Neurospora crassa NCU00456 (Uncharacterized protein) [Q7RXY8]

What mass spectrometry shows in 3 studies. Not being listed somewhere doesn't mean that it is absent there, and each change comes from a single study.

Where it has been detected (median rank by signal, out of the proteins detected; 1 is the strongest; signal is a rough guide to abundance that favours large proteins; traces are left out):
cultured cells	no. 1400 of 3200 (2 studies, 880 to 1900)
mycelium	no. 1800 of 3600 (1 study)
conidia	no. 2400 of 3600 (1 study)